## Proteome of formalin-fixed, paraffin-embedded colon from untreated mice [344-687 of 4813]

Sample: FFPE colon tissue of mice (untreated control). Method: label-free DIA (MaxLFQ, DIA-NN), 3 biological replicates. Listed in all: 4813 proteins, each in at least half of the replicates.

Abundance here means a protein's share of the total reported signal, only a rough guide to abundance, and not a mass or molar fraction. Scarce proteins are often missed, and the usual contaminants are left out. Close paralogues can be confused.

344. Kpnb1 – Importin subunit beta-1	440 ppm
345. Cct5 – T-complex protein 1 subunit epsilon	440 ppm
346. Ctnna1 – Catenin alpha-1	440 ppm
347. Acta1 – Actin, alpha skeletal muscle	440 ppm
348. Hint1 – Adenosine 5'-monophosphoramidase HINT1	440 ppm
349. Anxa11 – Annexin A11	430 ppm
350. Ube2v2 – Ubiquitin-conjugating enzyme E2 variant 2	430 ppm
351. Glud1 – Glutamate dehydrogenase 1, mitochondrial	430 ppm
352. Tmed10 – Transmembrane emp24 domain-containing protein 10	430 ppm
353. Svs1 – Amine oxidase	430 ppm
354. Cct4 – T-complex protein 1 subunit delta	430 ppm
355. Uqcrfs1 – Cytochrome b-c1 complex subunit Rieske, mitochondrial	430 ppm
356. Lamb2 – Laminin subunit beta-2	430 ppm
357. Tns1 – Tensin-1	430 ppm
358. Dync1h1 – Cytoplasmic dynein 1 heavy chain 1	420 ppm
359. Rbm3 – RNA-binding protein 3	420 ppm
360. Calr – Calreticulin	420 ppm
361. Dsp – Desmoplakin	420 ppm
362. Psma1 – Proteasome subunit alpha type-1	420 ppm
363. Myh2 – Myosin-2	420 ppm
364. Gsdmc2 – Gasdermin-C2	420 ppm
365. Sptbn1 – Spectrin beta chain, non-erythrocytic 1	420 ppm
366. Pa2g4 – Proliferation-associated protein 2G4	420 ppm
367. Cct8 – T-complex protein 1 subunit theta	410 ppm
368. Gpd1 – Glycerol-3-phosphate dehydrogenase [NAD(+)], cytoplasmic	410 ppm
369. Itgb1 – Integrin beta-1	410 ppm
370. Serpina1d – Alpha-1-antitrypsin 1-4	410 ppm
371. Rpl29 – Large ribosomal subunit protein eL29	410 ppm
372. Nptn – Neuroplastin	410 ppm
373. Uqcrh – Cytochrome b-c1 complex subunit 6, mitochondrial	410 ppm
374. Dnttip2 – Deoxynucleotidyltransferase terminal-interacting protein 2	410 ppm
375. H2az1/H2az2 – Histone H2A.Z	400 ppm
376. Cmpk1 – UMP-CMP kinase	400 ppm
377. Psmb1 – Proteasome subunit beta type-1	400 ppm
378. Flnb – Filamin-B	400 ppm
379. Hadha – Trifunctional enzyme subunit alpha, mitochondrial	400 ppm
380. Rpl27 – Large ribosomal subunit protein eL27	400 ppm
381. Psma6 – Proteasome subunit alpha type-6	400 ppm
382. Pdlim7 – PDZ and LIM domain protein 7	400 ppm
383. Rps7 – Small ribosomal subunit protein eS7	400 ppm
384. Myo1d – Unconventional myosin-Id	400 ppm
385. Ndufb10 – NADH dehydrogenase [ubiquinone] 1 beta subcomplex subunit 10	390 ppm
386. Myo1c – Unconventional myosin-Ic	390 ppm
387. Muc13 – Mucin-13	390 ppm
388. Fbln5 – Fibulin-5	390 ppm
389. Col5a1 – Collagen alpha-1(V) chain	390 ppm
390. Fam3d – Protein FAM3D	390 ppm
391. Got1 – Aspartate aminotransferase, cytoplasmic	380 ppm
392. Ahcyl2 – Putative adenosylhomocysteinase 3	380 ppm
393. Jup – Junction plakoglobin	380 ppm
394. Sqor – Sulfide:quinone oxidoreductase, mitochondrial	380 ppm
395. Sub1 – Activated RNA polymerase II transcriptional coactivator p15	380 ppm
396. Rpl36a – Large ribosomal subunit protein eL42	380 ppm
397. Ak2 – Adenylate kinase 2, mitochondrial	380 ppm
398. Nherf1 – Na(+)/H(+) exchange regulatory cofactor NHE-RF1	380 ppm
399. Ctsz – Cathepsin Z	370 ppm
400. Immt – MICOS complex subunit Mic60	370 ppm
401. Phb1 – Prohibitin 1	370 ppm
402. Pabpc1 – Polyadenylate-binding protein 1	370 ppm
403. Rps21 – Small ribosomal subunit protein eS21	370 ppm
404. Pyy – Peptide YY	370 ppm
405. Dstn – Destrin	370 ppm
406. Psma2 – Proteasome subunit alpha type-2	370 ppm
407. Eif6 – Eukaryotic translation initiation factor 6	370 ppm
408. Suclg1 – Succinate--CoA ligase [ADP/GDP-forming] subunit alpha, mitochondrial	370 ppm
409. Ddx5 – Probable ATP-dependent RNA helicase DDX5	370 ppm
410. Atp5pf – ATP synthase peripheral stalk subunit F6, mitochondrial	370 ppm
411. Myl12a – Myosin, light chain 12A, regulatory, non-sarcomeric	370 ppm
412. Phb2 – Prohibitin-2	360 ppm
413. Acly – ATP-citrate synthase	360 ppm
414. Aifm1 – Apoptosis-inducing factor 1, mitochondrial	360 ppm
415. Rps5 – Small ribosomal subunit protein uS7	360 ppm
416. Tcp1 – T-complex protein 1 subunit alpha	360 ppm
417. Col14a1 – Collagen alpha-1(XIV) chain	360 ppm
418. Ganab – Neutral alpha-glucosidase AB	360 ppm
419. Mb – Myoglobin	360 ppm
420. Suclg2 – Succinate--CoA ligase [GDP-forming] subunit beta, mitochondrial	350 ppm
421. Tnc – Tenascin	350 ppm
422. Rack1 – Small ribosomal subunit protein RACK1	350 ppm
423. Fh – Fumarate hydratase, mitochondrial	350 ppm
424. Tnni2 – Troponin I, fast skeletal muscle	350 ppm
425. Tpm4 – Tropomyosin alpha-4 chain	350 ppm
426. Mcu – Calcium uniporter protein, mitochondrial	350 ppm
427. Ggh – Gamma-glutamyl hydrolase	350 ppm
428. Gne – Bifunctional UDP-N-acetylglucosamine 2-epimerase/N-acetylmannosamine kinase	350 ppm
429. Rpl13 – Large ribosomal subunit protein eL13	350 ppm
430. Nme2 – Nucleoside diphosphate kinase B	350 ppm
431. Ppp1r1b – Protein phosphatase 1 regulatory subunit 1B	350 ppm
432. Ddost – Dolichyl-diphosphooligosaccharide--protein glycosyltransferase 48 kDa subunit	340 ppm
433. Mif – Macrophage migration inhibitory factor	340 ppm
434. Col4a1 – Collagen alpha-1(IV) chain	340 ppm
435. Cndp2 – Cytosolic non-specific dipeptidase	340 ppm
436. Aldob – Fructose-bisphosphate aldolase B	340 ppm
437. Uqcrb – Cytochrome b-c1 complex subunit 7	340 ppm
438. Acat1 – Acetyl-CoA acetyltransferase, mitochondrial	340 ppm
439. Cox7a2 – Cytochrome c oxidase subunit 7A2, mitochondrial	340 ppm
440. Ldb3 – LIM domain-binding protein 3	340 ppm
441. Synpo2 – Synaptopodin-2	340 ppm
442. Itga1 – Integrin alpha-1	340 ppm
443. Cryl1 – Lambda-crystallin homolog	340 ppm
444. Coro1c – Coronin-1C	330 ppm
445. Rpl27a – Large ribosomal subunit protein uL15	330 ppm
446. Clta – Clathrin light chain A	330 ppm
447. Sorbs2 – Sorbin and SH3 domain-containing protein 2	330 ppm
448. Septin7 – Septin-7	330 ppm
449. Capzb – F-actin-capping protein subunit beta	330 ppm
450. Dync1i2 – Cytoplasmic dynein 1 intermediate chain 2	330 ppm
451. Sucla2 – Succinate--CoA ligase [ADP-forming] subunit beta, mitochondrial	330 ppm
452. Pc – Pyruvate carboxylase, mitochondrial	330 ppm
453. Idh3g – Isocitrate dehydrogenase [NAD] subunit gamma 1, mitochondrial	330 ppm
454. Iqgap1 – Ras GTPase-activating-like protein IQGAP1	330 ppm
455. Tst – Thiosulfate sulfurtransferase	330 ppm
456. Prph – Peripherin	330 ppm
457. Itga5 – Integrin alpha-5	330 ppm
458. Ppp1r12a – Protein phosphatase 1 regulatory subunit 12A	330 ppm
459. Tes – Testin	330 ppm
460. Actr1a – Alpha-centractin	330 ppm
461. Rpl34 – Large ribosomal subunit protein eL34	330 ppm
462. Rbmx – RNA-binding motif protein, X chromosome	320 ppm
463. Sult1a1 – Sulfotransferase 1A1	320 ppm
464. Ces2c – Acylcarnitine hydrolase	320 ppm
465. Ndufb6 – NADH dehydrogenase [ubiquinone] 1 beta subcomplex subunit 6	320 ppm
466. Pgm1 – Phosphoglucomutase-1	320 ppm
467. Acsf2 – Medium-chain acyl-CoA ligase ACSF2, mitochondrial	320 ppm
468. Acadvl – Very long-chain specific acyl-CoA dehydrogenase, mitochondrial	320 ppm
469. Nucb1 – Nucleobindin-1	320 ppm
470. Tf – Serotransferrin	320 ppm
471. Prkcsh – Glucosidase 2 subunit beta	320 ppm
472. Chchd3 – MICOS complex subunit Mic19	320 ppm
473. Tardbp – TAR DNA-binding protein 43	310 ppm
474. Taldo1 – Transaldolase	310 ppm
475. Eprs1 – Bifunctional glutamate/proline--tRNA ligase	310 ppm
476. Mapk1 – Mitogen-activated protein kinase 1	310 ppm
477. Myom1 – Myomesin-1	310 ppm
478. Rps27l – Small ribosomal subunit protein eS27-like	310 ppm
479. Cct6a – T-complex protein 1 subunit zeta	310 ppm
480. Myoz1 – Myozenin-1	310 ppm
481. Aspn – Asporin	310 ppm
482. Ass1 – Argininosuccinate synthase	310 ppm
483. Col5a2 – Collagen alpha-2(V) chain	310 ppm
484. Srsf7 – Serine/arginine-rich splicing factor 7	310 ppm
485. Rps18 – Small ribosomal subunit protein uS13	310 ppm
486. Psma7 – Proteasome subunit alpha type-7	300 ppm
487. Mybpc1 – Myosin-binding protein C, slow-type	300 ppm
488. Zg16 – Zymogen granule membrane protein 16	300 ppm
489. Rps2 – Small ribosomal subunit protein uS5	300 ppm
490. Lmod1 – Leiomodin-1	300 ppm
491. Acadm – Medium-chain specific acyl-CoA dehydrogenase, mitochondrial	300 ppm
492. Ndufa13 – NADH dehydrogenase [ubiquinone] 1 alpha subcomplex subunit 13	300 ppm
493. Arpc5 – Actin-related protein 2/3 complex subunit 5	300 ppm
494. Mapk3 – Mitogen-activated protein kinase 3	300 ppm
495. Cldn3 – Claudin-3	300 ppm
496. Hnrnph1 – Heterogeneous nuclear ribonucleoprotein H	300 ppm
497. Tinagl1 – Tubulointerstitial nephritis antigen-like	300 ppm
498. Set – Protein SET	300 ppm
499. Glo1 – Lactoylglutathione lyase	290 ppm
500. Myom2 – Myomesin 2	290 ppm
501. Rpn2 – Dolichyl-diphosphooligosaccharide--protein glycosyltransferase subunit 2	290 ppm
502. Efhd2 – EF-hand domain-containing protein D2	290 ppm
503. Cycs – Cytochrome c, somatic	290 ppm
504. Aldh9a1 – 4-trimethylaminobutyraldehyde dehydrogenase	290 ppm
505. Cotl1 – Coactosin-like protein	290 ppm
506. Ndufv1 – NADH dehydrogenase [ubiquinone] flavoprotein 1, mitochondrial	290 ppm
507. Ppp1cb – Serine/threonine-protein phosphatase PP1-beta catalytic subunit	290 ppm
508. Cltb – Clathrin light chain B	290 ppm
509. Arhgdia – Rho GDP-dissociation inhibitor 1	290 ppm
510. Pmm2 – Phosphomannomutase 2	290 ppm
511. Oat – Ornithine aminotransferase, mitochondrial	290 ppm
512. Stip1 – Stress-induced-phosphoprotein 1	290 ppm
513. Hmgb1 – High mobility group protein B1	290 ppm
514. Ddx39b – Spliceosome RNA helicase Ddx39b	290 ppm
515. Rras – Ras-related protein R-Ras	280 ppm
516. Dctn2 – Dynactin subunit 2	280 ppm
517. Aldh1l1 – Cytosolic 10-formyltetrahydrofolate dehydrogenase	280 ppm
518. Akr1c14 – 3-alpha-hydroxysteroid dehydrogenase type 1	280 ppm
519. Sorbs1 – Sorbin and SH3 domain-containing protein 1	280 ppm
520. Cttn – Src substrate cortactin	280 ppm
521. Tppp3 – Tubulin polymerization-promoting protein family member 3	280 ppm
522. Niban1 – Protein Niban 1	280 ppm
523. Eef1d – Elongation factor 1-delta	280 ppm
524. Nipsnap1 – Protein NipSnap homolog 1	280 ppm
525. Slc25a11 – Mitochondrial 2-oxoglutarate/malate carrier protein	280 ppm
526. Me2 – NAD-dependent malic enzyme, mitochondrial	280 ppm
527. Dpysl3 – Dihydropyrimidinase-related protein 3	280 ppm
528. Snrpg – Small nuclear ribonucleoprotein G	280 ppm
529. Ctbp2 – C-terminal-binding protein 2	280 ppm
530. Gss – Glutathione synthetase	280 ppm
531. Rpl35 – Large ribosomal subunit protein uL29	280 ppm
532. Pdlim5 – PDZ and LIM domain protein 5	270 ppm
533. Ndrg2 – Protein NDRG2	270 ppm
534. Slc25a24 – Mitochondrial adenyl nucleotide antiporter SLC25A24	270 ppm
535. Lamb1 – Laminin subunit beta-1	270 ppm
536. Ppp2r1a – Serine/threonine-protein phosphatase 2A 65 kDa regulatory subunit A alpha isoform	270 ppm
537. Echs1 – Enoyl-CoA hydratase, mitochondrial	270 ppm
538. Lima1 – LIM domain and actin-binding protein 1	270 ppm
539. Ilk – Scaffold protein ILK	270 ppm
540. Rpn1 – Dolichyl-diphosphooligosaccharide--protein glycosyltransferase subunit 1	270 ppm
541. Eppk1 – Epiplakin	270 ppm
542. Aldh4a1 – Delta-1-pyrroline-5-carboxylate dehydrogenase, mitochondrial	270 ppm
543. Eif3g – Eukaryotic translation initiation factor 3 subunit G	270 ppm
544. Atic – Bifunctional purine biosynthesis protein ATIC	270 ppm
545. Hint2 – Adenosine 5'-monophosphoramidase HINT2	270 ppm
546. Ctnnd1 – Catenin delta-1	270 ppm
547. Lrrc59 – Leucine-rich repeat-containing protein 59	270 ppm
548. Psma5 – Proteasome subunit alpha type-5	270 ppm
549. Snrnp70 – U1 small nuclear ribonucleoprotein 70 kDa	270 ppm
550. Acat2 – Acetyl-CoA acetyltransferase, cytosolic	260 ppm
551. Myo1a – Unconventional myosin-Ia	260 ppm
552. G6pdx – Glucose-6-phosphate 1-dehydrogenase X	260 ppm
553. Chdh – Choline dehydrogenase, mitochondrial	260 ppm
554. Uba1 – Ubiquitin-like modifier-activating enzyme 1	260 ppm
555. Slc25a20 – Mitochondrial carnitine/acylcarnitine carrier protein	260 ppm
556. Mapre1 – Microtubule-associated protein RP/EB family member 1	260 ppm
557. Rpl5 – Large ribosomal subunit protein uL18	260 ppm
558. Vdac1 – Non-selective voltage-gated ion channel VDAC1	260 ppm
559. Snd1 – Staphylococcal nuclease domain-containing protein 1	260 ppm
560. Pgrmc1 – Membrane-associated progesterone receptor component 1	260 ppm
561. Copa – Coatomer subunit alpha	260 ppm
562. Lta4h – Leukotriene A-4 hydrolase	260 ppm
563. Rpl36 – Large ribosomal subunit protein eL36	260 ppm
564. Pdcd6ip – Programmed cell death 6-interacting protein	260 ppm
565. Hexb – Beta-hexosaminidase subunit beta	250 ppm
566. Syncrip – Heterogeneous nuclear ribonucleoprotein Q	250 ppm
567. Rap1b – Ras-related protein Rap-1b	250 ppm
568. Pls1 – Plastin-1	250 ppm
569. Fbl – rRNA 2'-O-methyltransferase fibrillarin	250 ppm
570. Cope – Coatomer subunit epsilon	250 ppm
571. Neb – Nebulin	250 ppm
572. Cct2 – T-complex protein 1 subunit beta	250 ppm
573. Dnm2 – Dynamin-2	250 ppm
574. Cbr3 – Carbonyl reductase [NADPH] 3	250 ppm
575. Nipsnap2 – Protein NipSnap homolog 2	250 ppm
576. Eif4h – Eukaryotic translation initiation factor 4H	250 ppm
577. Gpa33 – Cell surface A33 antigen	250 ppm
578. Pcbp2 – Poly(rC)-binding protein 2	250 ppm
579. Elob – Elongin-B	250 ppm
580. Ndufa4 – Cytochrome c oxidase subunit NDUFA4	250 ppm
581. Akr1c19 – Aldo-keto reductase family 1, member C19	250 ppm
582. Tnxb – Tenascin X	250 ppm
583. Cdh1 – Cadherin-1	250 ppm
584. Col5a3 – Collagen type V alpha 3 chain	250 ppm
585. Ndufv2 – NADH dehydrogenase [ubiquinone] flavoprotein 2, mitochondrial	240 ppm
586. Psmb4 – Proteasome subunit beta type-4	240 ppm
587. H2bc26/H2bu2 – Histone H2B type 3-B	240 ppm
588. Gnai3 – Guanine nucleotide-binding protein G(i) subunit alpha-3	240 ppm
589. Ybx3 – Y-box-binding protein 3	240 ppm
590. Cavin3 – Caveolae-associated protein 3	240 ppm
591. Abhd14b – Putative protein-lysine deacylase ABHD14B	240 ppm
592. Ddt – D-dopachrome decarboxylase	240 ppm
593. S100a4 – Protein S100-A4	240 ppm
594. S100a14 – Protein S100-A14	240 ppm
595. Lbr – Delta(14)-sterol reductase LBR	240 ppm
596. Khsrp – Far upstream element-binding protein 2	240 ppm
597. Lmnb2 – Lamin-B2	240 ppm
598. Nsfl1c – NSFL1 cofactor p47	240 ppm
599. Rab5c – Ras-related protein Rab-5C	240 ppm
600. Rab7a – Ras-related protein Rab-7a	240 ppm
601. Ndufs3 – NADH dehydrogenase [ubiquinone] iron-sulfur protein 3, mitochondrial	240 ppm
602. Rbm14 – RNA-binding protein 14	240 ppm
603. Raph1 – Ras association (RalGDS/AF-6) and pleckstrin homology domains 1	240 ppm
604. Pck2 – Phosphoenolpyruvate carboxykinase [GTP], mitochondrial	240 ppm
605. Vps16 – Vacuolar protein sorting-associated protein 16 homolog	240 ppm
606. Gpx1 – Glutathione peroxidase 1	240 ppm
607. Col12a1 – Collagen alpha-1(XII) chain	240 ppm
608. G3bp1 – Ras GTPase-activating protein-binding protein 1	240 ppm
609. Slc25a12 – Electrogenic aspartate/glutamate antiporter SLC25A12, mitochondrial	240 ppm
610. Erp44 – Endoplasmic reticulum resident protein 44	240 ppm
611. Pdia6 – Protein disulfide-isomerase A6	240 ppm
612. Itga6 – Integrin alpha-6	240 ppm
613. Tgfb1i1 – Transforming growth factor beta-1-induced transcript 1 protein	240 ppm
614. Rplp0 – Large ribosomal subunit protein uL10	240 ppm
615. Tm9sf2 – Transmembrane 9 superfamily member 2	240 ppm
616. Emilin1 – EMILIN-1	240 ppm
617. Fasn – Fatty acid synthase	230 ppm
618. Cavin2 – Caveolae-associated protein 2	230 ppm
619. Eef1b – Elongation factor 1-beta	230 ppm
620. Cdc42 – Cell division control protein 42 homolog	230 ppm
621. Ddx3x – ATP-dependent RNA helicase DDX3X	230 ppm
622. Khdrbs1 – KH domain-containing, RNA-binding, signal transduction-associated protein 1	230 ppm
623. Mthfd1 – C-1-tetrahydrofolate synthase, cytoplasmic	230 ppm
624. Ybx1 – Y-box-binding protein 1	230 ppm
625. Etfa – Electron transfer flavoprotein subunit alpha, mitochondrial	230 ppm
626. Rsu1 – Ras suppressor protein 1	230 ppm
627. Cpt2 – Carnitine O-palmitoyltransferase 2, mitochondrial	230 ppm
628. Ugt2b34 – UDP-glucuronosyltransferase	230 ppm
629. Ptbp1 – Polypyrimidine tract-binding protein 1	230 ppm
630. Scg2 – Secretogranin-2	230 ppm
631. Gstm2 – Glutathione S-transferase Mu 2	230 ppm
632. Psme1 – Proteasome activator complex subunit 1	230 ppm
633. Tm9sf4 – Transmembrane 9 superfamily member 4	230 ppm
634. Cav1 – Caveolin-1	230 ppm
635. Lama5 – Laminin subunit alpha-5	230 ppm
636. Map2k1 – Dual specificity mitogen-activated protein kinase kinase 1	230 ppm
637. Fth1 – Ferritin heavy chain	230 ppm
638. Add3 – Gamma-adducin	230 ppm
639. Ptma – Prothymosin alpha	230 ppm
640. Cox6c – Cytochrome c oxidase subunit 6C	230 ppm
641. Psma3 – Proteasome subunit alpha type-3	230 ppm
642. Prkacb – cAMP-dependent protein kinase catalytic subunit beta	230 ppm
643. Acadl – Long-chain specific acyl-CoA dehydrogenase, mitochondrial	230 ppm
644. Rpl24 – Large ribosomal subunit protein eL24	230 ppm
645. Arf5 – ADP-ribosylation factor 5	220 ppm
646. Lad1 – Ladinin-1	220 ppm
647. S100a13 – Protein S100-A13	220 ppm
648. Sh3bgrl – Adapter Sh3bgrl	220 ppm
649. Gsta3 – Glutathione S-transferase A3	220 ppm
650. Atox1 – Copper transport protein ATOX1	220 ppm
651. Txnrd1 – Thioredoxin reductase 1, cytoplasmic	220 ppm
652. Arcn1 – Coatomer subunit delta	220 ppm
653. Snrpd3 – Small nuclear ribonucleoprotein Sm D3	220 ppm
654. Pcp4 – Calmodulin regulator protein PCP4	220 ppm
655. Akr1b8 – Aldose reductase-related protein 2	220 ppm
656. Rpl35a – Large ribosomal subunit protein eL33	220 ppm
657. Psmb5 – Proteasome subunit beta type-5	220 ppm
658. Decr1 – 2,4-dienoyl-CoA reductase [(3E)-enoyl-CoA-producing], mitochondrial	220 ppm
659. Pgls – 6-phosphogluconolactonase	220 ppm
660. Eif4b – Eukaryotic translation initiation factor 4B	220 ppm
661. Vps35 – Vacuolar protein sorting-associated protein 35	220 ppm
662. Cth – Cystathionine gamma-lyase	220 ppm
663. Coro1a – Coronin-1A	220 ppm
664. Q91V76 – Ester hydrolase C11orf54 homolog	220 ppm
665. Bdh1 – D-beta-hydroxybutyrate dehydrogenase, mitochondrial	220 ppm
666. Plcb3 – 1-phosphatidylinositol 4,5-bisphosphate phosphodiesterase beta-3	220 ppm
667. Nmes1 – Normal mucosa of esophagus-specific gene 1 protein	220 ppm
668. Hmgcs2 – Hydroxymethylglutaryl-CoA synthase, mitochondrial	220 ppm
669. Nme1 – Nucleoside diphosphate kinase A	220 ppm
670. Ephx1 – Epoxide hydrolase 1	220 ppm
671. Ndufb3 – NADH dehydrogenase [ubiquinone] 1 beta subcomplex subunit 3	220 ppm
672. Hspb6 – Heat shock protein beta-6	220 ppm
673. Psmc2 – 26S proteasome regulatory subunit 7	220 ppm
674. Rad23b – UV excision repair protein RAD23 homolog B	220 ppm
675. Gpx2 – Glutathione peroxidase 2	220 ppm
676. Vars1 – Valine--tRNA ligase	220 ppm
677. Arpc2 – Actin-related protein 2/3 complex subunit 2	220 ppm
678. Calu – Calumenin	220 ppm
679. Idh3b – Isocitrate dehydrogenase	220 ppm
680. Fmo2 – Dimethylaniline monooxygenase [N-oxide-forming] 2	220 ppm
681. Lama4 – Laminin subunit alpha-4	220 ppm
682. Aldh6a1 – Methylmalonate-semialdehyde/malonate-semialdehyde dehydrogenase [acylating], mitochondrial	210 ppm
683. Gnb2 – Guanine nucleotide-binding protein G(I)/G(S)/G(T) subunit beta-2	210 ppm
684. Banf1 – Barrier-to-autointegration factor	210 ppm
685. Pycard – Apoptosis-associated speck-like protein containing a CARD	210 ppm
686. Capn2 – Calpain-2 catalytic subunit	210 ppm
687. Gale – UDP-glucose 4-epimerase	210 ppm